Title: Fatty acids in plasma triglycerides of rats on a normal diet

Rats were kept on a standard control diet for three weeks, and plasma was then collected by cardiac puncture. These animals were the reference group in a study comparing diets high in glucose, fructose, aspartame or acesulfame potassium, with and without antibiotics to disturb the gut microbiota. A targeted panel measured the fatty acids that make up plasma triglycerides.

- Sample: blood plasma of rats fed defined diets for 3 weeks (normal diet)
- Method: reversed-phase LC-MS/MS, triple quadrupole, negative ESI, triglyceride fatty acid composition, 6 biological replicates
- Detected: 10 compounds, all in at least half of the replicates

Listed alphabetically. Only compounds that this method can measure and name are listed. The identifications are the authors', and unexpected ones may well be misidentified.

- Arachidonic acid
- DHA
- EPA
- Linoleic acid
- Linolenic acid
- Myristic acid; detected in 5 of 6
- Oleic acid
- Palmitic acid
- Palmitoleic acid
- Stearic acid

Because the list is not ranked, it shows which fatty acids were measured, not how abundant each one is.